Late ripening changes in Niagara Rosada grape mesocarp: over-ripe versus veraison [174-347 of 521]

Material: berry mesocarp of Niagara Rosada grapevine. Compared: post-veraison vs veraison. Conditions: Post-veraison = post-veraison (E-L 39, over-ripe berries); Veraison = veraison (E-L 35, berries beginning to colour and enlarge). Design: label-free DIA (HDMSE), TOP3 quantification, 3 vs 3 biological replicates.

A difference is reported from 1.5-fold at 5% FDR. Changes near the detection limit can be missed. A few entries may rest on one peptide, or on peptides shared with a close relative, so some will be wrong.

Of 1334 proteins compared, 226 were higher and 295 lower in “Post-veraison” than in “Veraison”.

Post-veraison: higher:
gene	protein	factor	q
VIT_18s0001g13250	Thioredoxin	2.4-fold	0.001
VIT_13s0139g00170	Uridine 5'-monophosphate synthase	2.4-fold	0.0003
VIT_13s0073g00610	Ubiquitinyl hydrolase 1	2.4-fold	0.002
VIT_01s0010g02750	Lipoxygenase	2.3-fold	0.02
VIT_08s0007g09010	S-formylglutathione hydrolase	2.3-fold	0.008
VIT_08s0040g01190	3-oxoacyl-[acyl-carrier-protein] reductase FabG	2.3-fold	0.0002
VIT_09s0002g08670	Acetylornithine transaminase	2.3-fold	0.0009
VIT_10s0116g01610	L-ascorbate oxidase-like	2.3-fold	0.005
VIT_08s0007g06060	Glucan endo-1,3-beta-D-glucosidase	2.3-fold	0.003
VIT_07s0005g00700	AB hydrolase-1 domain-containing protein	2.2-fold	0.002
VIT_01s0011g05600	Gnk2-homologous domain-containing protein	2.2-fold	0.0003
VIT_11s0016g00470	Sucrose synthase	2.2-fold	0.0004
VIT_03s0063g02420	Ras-related protein Rab7	2.2-fold	0.0002
VIT_13s0067g02990	Superoxide dismutase	2.2-fold	0.0003
VIT_15s0021g00570	Acyl carrier protein	2.2-fold	0.001
VIT_14s0068g01280	V-type proton ATPase subunit C	2.2-fold	0.005
VIT_07s0129g01090	ADP-ribosylation factor	2.2-fold	0.0009
VIT_11s0037g00330	Nucleoid-associated protein, chloroplastic	2.2-fold	0.002
VIT_14s0171g00430	Prohibitin	2.2-fold	0.0004
VIT_04s0044g01130	Alcohol dehydrogenase 1	2.2-fold	8e-05
VIT_07s0005g05850	Uncharacterized protein	2.1-fold	0.01
VIT_00s0531g00050	Acetyl-CoA acetyltransferase, cytosolic 2	2.1-fold	0.0003
VIT_07s0031g00920	Inositol-3-phosphate synthase	2.1-fold	0.0009
VIT_13s0064g01050	ADP/ATP translocase	2.1-fold	0.02
VIT_07s0005g00290	UspA domain-containing protein	2.1-fold	0.0002
VIT_05s0077g01430	Importin subunit alpha	2.1-fold	0.001
VIT_14s0108g00510	NAP1-related protein 2	2.1-fold	0.001
VIT_02s0012g02050	PAP_fibrillin domain-containing protein	2.1-fold	0.002
VIT_05s0062g00980	Aldo_ket_red domain-containing protein	2.1-fold	0.0009
VIT_08s0056g00500	Uncharacterized protein	2.1-fold	0.003
VIT_03s0038g04750	Usp domain-containing protein	2.1-fold	0.0003
VIT_06s0004g04390	UDP-glucuronate decarboxylase	2.1-fold	0.0003
VIT_14s0060g01320	Usp domain-containing protein	2.1-fold	0.001
VIT_14s0030g02180	Epimerase domain-containing protein	2-fold	0.0002
VIT_18s0001g05720	14_3_3 domain-containing protein	2-fold	0.008
VIT_03s0038g02500	SKP1-like protein	2-fold	0.0002
VIT_14s0068g00800	t-SNARE coiled-coil homology domain-containing protein	2-fold	0.01
VIT_18s0001g12390	Glucan endo-1,3-beta-D-glucosidase	2-fold	0.0005
VIT_09s0070g00310	Glucan endo-1,3-beta-D-glucosidase	2-fold	0.0005
VIT_18s0001g00180	Protein kinase domain-containing protein	2-fold	0.0004
VIT_02s0025g03600	Glutathione peroxidase	2-fold	0.0002
VIT_19s0014g01160	Ras-related protein RIC2	2-fold	0.0006
VIT_11s0052g00320	Calcium-transporting ATPase	2-fold	0.001
VIT_19s0015g00530	FAS1 domain-containing protein	1.9-fold	0.008
VIT_05s0020g01170	TCTP domain-containing protein	1.9-fold	0.0009
VIT_04s0008g05650	Vesicle-associated membrane protein 711	1.9-fold	0.0005
VIT_08s0007g02760	M20_dimer domain-containing protein	1.9-fold	0.003
VIT_19s0014g02880	Cellulase domain-containing protein	1.9-fold	0.006
VIT_16s0050g00380	Tubulin beta chain	1.9-fold	0.002
VIT_00s0179g00300	SAM_MPBQ_MSBQ_MT domain-containing protein	1.9-fold	0.0005
VIT_03s0038g02300	Proteasome subunit alpha type	1.9-fold	0.0006
VIT_04s0023g00730	Peptidase A1 domain-containing protein	1.9-fold	0.001
VIT_08s0007g02770	M20_dimer domain-containing protein	1.9-fold	0.008
VIT_05s0077g01540	Bet_v_1 domain-containing protein	1.9-fold	0.001
VIT_08s0007g07240	Importin N-terminal domain-containing protein	1.9-fold	0.002
VIT_14s0036g00050	DUF3700 domain-containing protein	1.9-fold	0.0005
VIT_11s0118g00390	Fe2OG dioxygenase domain-containing protein	1.9-fold	0.0003
VIT_11s0118g00590	Transmembrane protein	1.9-fold	0.02
VIT_19s0014g03130	DUF3700 domain-containing protein	1.9-fold	0.002
VIT_13s0067g03800	Cytochrome c oxidase subunit 6b-1	1.9-fold	0.001
VIT_08s0058g01230	Non-specific lipid-transfer protein	1.9-fold	0.01
VIT_00s0199g00140	14_3_3 domain-containing protein	1.9-fold	0.002
VIT_13s0067g02210	Alpha-soluble NSF attachment protein	1.9-fold	0.001
VIT_01s0010g01840	GRAM domain-containing protein	1.9-fold	0.003
VIT_07s0104g01810	Glutathione transferase	1.9-fold	0.002
VIT_14s0068g01760	Uncharacterized protein	1.9-fold	0.0004
VIT_14s0068g00220	Eukaryotic translation initiation factor 3 subunit M	1.8-fold	0.005
VIT_17s0000g06580	V-SNARE domain-containing protein	1.8-fold	0.002
VIT_12s0059g02370	SUI1 domain-containing protein	1.8-fold	0.01
VIT_04s0008g02850	Proteasome subunit beta	1.8-fold	0.001
VIT_04s0008g07400	NAD(P)-bd_dom domain-containing protein	1.8-fold	0.009
VIT_06s0004g05890	Neutral ceramidase	1.8-fold	0.002
VIT_13s0019g00840	UDP-glucuronate decarboxylase	1.8-fold	0.0006
VIT_04s0044g01620	RING-type E3 ubiquitin transferase	1.8-fold	0.002
VIT_00s1506g00010	Uncharacterized protein	1.8-fold	0.003
VIT_00s0274g00080	NAD(P)H dehydrogenase (quinone)	1.8-fold	0.004
VIT_04s0008g00810	Mitochondrial ATP synthase subunit G protein	1.8-fold	0.003
VIT_00s0220g00110	Acetohydroxy-acid synthase small subunit	1.8-fold	0.002
VIT_14s0128g00370	Serine--tRNA ligase	1.8-fold	0.001
VIT_18s0001g12250	PCI domain-containing protein	1.8-fold	0.002
VIT_05s0094g00750	Stearoyl-[acyl-carrier-protein] 9-desaturase, chloroplastic	1.8-fold	0.003
VIT_03s0017g01060	Peptidylprolyl isomerase	1.8-fold	0.004
VIT_01s0011g03410	Ubiquitin receptor RAD23	1.8-fold	0.001
VIT_06s0004g04570	Actin	1.8-fold	0.003
VIT_15s0021g00920	ATP-synt_DE_N domain-containing protein	1.8-fold	0.001
VIT_13s0067g03470	GST N-terminal domain-containing protein	1.8-fold	0.02
VIT_07s0005g00010	Glutathione transferase	1.7-fold	0.003

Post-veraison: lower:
gene_name	protein_name	factor	q
VIT_04s0023g00780	Membrane-associated 30 kDa protein, chloroplastic	2.4-fold	0.007
VIT_16s0050g00850	C2 domain-containing protein	2.4-fold	0.0002
VIT_02s0025g03270	Uncharacterized protein	2.4-fold	0.0007
VIT_00s0207g00210	33 kDa subunit of oxygen evolving system of photosystem II	2.4-fold	0.0003
VIT_12s0028g03130	26S proteasome non-ATPase regulatory subunit 2 homolog	2.4-fold	0.0003
VIT_10s0003g00890	Mg-protoporphyrin IX chelatase	2.4-fold	0.004
VIT_01s0127g00810	AP complex subunit sigma	2.4-fold	0.002
VIT_17s0000g02860	Tr-type G domain-containing protein	2.4-fold	0.0008
VIT_14s0066g01550	Aldedh domain-containing protein	2.3-fold	0.002
VIT_01s0011g04490	ATP synthase subunit beta	2.3-fold	8e-05
VIT_05s0077g01670	Bet_v_1 domain-containing protein	2.3-fold	0.002
VIT_14s0066g01340	Single-stranded DNA binding protein Ssb-like OB fold domain-containing protein	2.3-fold	0.005
VIT_00s0323g00060	PMEI domain-containing protein	2.3-fold	0.003
psbD	Photosystem II D2 protein	2.3-fold	0.001
VIT_13s0064g01260	DRT100-like protein	2.3-fold	0.0006
VIT_12s0028g02650	Ras-related protein Rab11B	2.3-fold	0.0002
VIT_16s0050g00390	Oxalate--CoA ligase	2.2-fold	0.001
VIT_02s0025g04560	Amine oxidase	2.2-fold	0.0003
VIT_10s0003g01640	NAD(P)-binding domain-containing protein	2.2-fold	0.0009
VIT_17s0000g00340	ATP-dependent Clp protease ATP-binding subunit ClpA-like CD4B, chloroplastic	2.2-fold	0.001
VIT_10s0071g00840	DUF6817 domain-containing protein	2.2-fold	0.0002
VIT_06s0004g07060	E1 ubiquitin-activating enzyme	2.2-fold	0.0003
VIT_18s0001g00470	L-ascorbate oxidase-like	2.2-fold	0.0002
VIT_10s0042g01220	Protein-synthesizing GTPase	2.2-fold	0.02
VIT_12s0028g01600	AAA domain-containing protein	2.2-fold	0.0001
VIT_00s0225g00220	MHD domain-containing protein	2.2-fold	0.03
VIT_01s0026g02650	K Homology domain-containing protein	2.2-fold	0.0008
VIT_16s0050g01580	Glycosyltransferase	2.1-fold	0.001
atpB	ATP synthase subunit beta, chloroplastic	2.1-fold	0.0008
VIT_12s0059g00770	L-ascorbate oxidase-like	2.1-fold	0.001
VIT_05s0051g00830	Dihydroxy-acid dehydratase	2.1-fold	0.002
VIT_03s0097g00530	Heat shock 70 kDa protein, mitochondrial	2.1-fold	0.002
VIT_12s0059g01060	Fatty acid hydroperoxide lyase 1	2.1-fold	0.003
VIT_08s0040g01870	60S ribosomal protein L12	2.1-fold	0.0001
VIT_17s0000g08070	Aldedh domain-containing protein	2.1-fold	0.001
VIT_08s0040g00980	Tubulin beta chain	2.1-fold	0.001
VIT_19s0015g01760	Photosystem I reaction center subunit V, chloroplastic	2.1-fold	0.006
VIT_02s0025g00270	Mitogen-activated protein kinase	2.1-fold	0.001
VIT_02s0025g05140	ATP-dependent Clp protease proteolytic subunit	2.1-fold	0.002
VIT_06s0080g00550	RNA helicase	2.1-fold	0.001
VIT_17s0000g03280	AAI domain-containing protein	2-fold	0.001
VIT_04s0008g01430	Aminopeptidase	2-fold	0.0008
VIT_18s0001g11710	33 kDa subunit of oxygen evolving system of photosystem II	2-fold	0.002
VIT_00s2576g00010	Phosphoenolpyruvate carboxykinase (ATP)	2-fold	0.002
VIT_07s0005g03640	Dolichyl-diphosphooligosaccharide--protein glycosyltransferase subunit 2	2-fold	0.003
VIT_00s0264g00030	Aconitate hydratase	2-fold	0.0003
VIT_18s0001g10170	Polyadenylate-binding protein	2-fold	0.001
VIT_05s0062g00130	Protein transport protein SEC23	2-fold	0.0003
VIT_12s0028g01080	PsbP domain-containing protein	2-fold	0.0002
VIT_16s0022g01460	Ribosomal_S10 domain-containing protein	2-fold	0.002
VIT_06s0009g00810	beta-glucosidase	2-fold	0.0001
VIT_07s0005g04440	Epimerase domain-containing protein	2-fold	0.01
VIT_17s0000g05600	(-)-isopiperitenol/(-)-carveol dehydrogenase, mitochondrial	2-fold	0.0003
VIT_18s0001g00760	Plastocyanin	2-fold	0.04
VIT_14s0068g01260	Mitochondrial phosphate carrier protein 3, mitochondrial	2-fold	0.0003
VIT_14s0068g00720	Ribonuclease	2-fold	0.006
VIT_14s0060g02160	ATP-dependent Clp protease proteolytic subunit	2-fold	0.01
VIT_07s0005g04970	NADH dehydrogenase [ubiquinone] 1 alpha subcomplex subunit 13	2-fold	0.003
VIT_18s0001g05180	Fn3_like domain-containing protein	2-fold	0.0003
VIT_02s0025g04580	Hydroxymethylglutaryl-CoA synthase	2-fold	0.0006
VIT_07s0031g00980	Aminotran_1_2 domain-containing protein	2-fold	0.04
VIT_04s0023g03210	Ribosomal_L2_C domain-containing protein	2-fold	0.007
VIT_14s0066g02550	Plasma membrane ATPase	2-fold	0.007
VIT_03s0180g00070	Cyclase-like protein 2	2-fold	0.0003
VIT_06s0061g01300	Arogenate dehydratase	2-fold	0.005
VIT_04s0023g00760	Biotin carboxyl carrier protein of acetyl-CoA carboxylase	1.9-fold	0.0009
VIT_13s0019g00530	40S ribosomal protein S15a	1.9-fold	0.0007
VIT_17s0000g04540	Phosphopyruvate hydratase	1.9-fold	0.001
VIT_10s0003g01240	14_3_3 domain-containing protein	1.9-fold	0.02
VIT_08s0040g02710	UDP-glucuronate decarboxylase	1.9-fold	0.002
VIT_09s0002g04360	CAAD domain-containing protein	1.9-fold	0.01
VIT_12s0028g02180	Phosphoenolpyruvate carboxylase	1.9-fold	0.0005
VIT_11s0016g01380	KH type-2 domain-containing protein	1.9-fold	0.0009
VIT_16s0022g01440	Transketolase	1.9-fold	0.0003
VIT_06s0004g05230	NAD(P)-bd_dom domain-containing protein	1.9-fold	0.002
VIT_13s0019g03920	Elongation factor 1-alpha	1.9-fold	0.0003
VIT_09s0002g01710	Coatomer subunit zeta	1.9-fold	0.006
VIT_09s0018g01180	Hydroxyisourate hydrolase	1.9-fold	0.01
VIT_10s0003g03300	DUF538 domain-containing protein	1.9-fold	0.001
VIT_15s0045g00540	Protein transport protein SEC23	1.9-fold	0.007
VIT_00s0203g00140	PB1 domain-containing protein	1.9-fold	0.04
VIT_06s0004g00360	Ribos_L4_asso_C domain-containing protein	1.9-fold	0.002
VIT_09s0002g06100	MPN domain-containing protein	1.9-fold	0.001
VIT_13s0019g02360	Delta-1-pyrroline-5-carboxylate synthase	1.9-fold	0.0008
VIT_05s0020g03180	Photosystem I reaction center subunit II, chloroplastic	1.8-fold	0.002
VIT_06s0004g04510	Heat shock cognate 70 kDa protein	1.8-fold	0.0009
psaB	Photosystem I P700 chlorophyll a apoprotein A2	1.8-fold	0.002